2-oxoisovalerate dehydrogenase subunit beta (bfmBAB) in Bacillus subtilis

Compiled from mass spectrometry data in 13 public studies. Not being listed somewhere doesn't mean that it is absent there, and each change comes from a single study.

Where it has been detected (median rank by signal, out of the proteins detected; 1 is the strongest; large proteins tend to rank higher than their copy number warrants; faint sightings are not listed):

• cultured cells: #400 of 1700 (8 studies, middle half 320 to 440)
• spores and germinating cells: #390 of 1500 (1 study)
• spores: #460 of 1500 (2 studies, 400 to 520)
• pellicle biofilm: #660 of 2500 (1 study)

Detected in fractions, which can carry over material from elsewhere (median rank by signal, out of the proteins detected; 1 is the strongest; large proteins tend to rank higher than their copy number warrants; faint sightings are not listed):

• cultured cells, cytosol: #210 of 800 (1 study)
• cultured cells, soluble fraction: #320 of 1700 (1 study)

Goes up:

• 3% ethanol (60 min) vs untreated — Bacillus subtilis PY79 wild-type cells — 2.3× (n=3)
• 3% ethanol (60 min) vs untreated, in stressosome deletion strain — Bacillus subtilis PY79 cells with clean deletion of rsbRA-rsbS and all other stressosome components — 2× (n=3)
• 3% ethanol (60 min) vs untreated, in rsbRA/rsbS stop-codon strain — Bacillus subtilis PY79 cells with stop codons in rsbRA and rsbS and deletion of other stressosome components — 1.8× (n=3)
• 60 min at 54 °C vs before heat shock, wild type — Bacillus subtilis cultures grown in LB medium at 37 °C — 2× (n=3)
• transition phase vs late exponential phase, wild type — Bacillus subtilis 168 cells grown in LB — 3.4× (n=4)
• transition phase vs late exponential phase, ymcA deletion — Bacillus subtilis 168 cells grown in LB — 2× (n=4)
• transition phase vs late exponential phase, (p)ppGpp0 mutant — Bacillus subtilis 168 cells grown in LB — 3× (n=4)
• transition phase vs late exponential phase, (p)ppGpp0 ymcA double mutant — Bacillus subtilis 168 cells grown in LB — 3.7× (n=4)
• ymcA deletion vs wild type, late exponential phase — Bacillus subtilis 168 cells grown in LB — 1.6× (n=4)
• 32 h vs 8 h of biofilm growth — pellicle biofilm of Bacillus subtilis NCIB 3610 — 2× (n=3)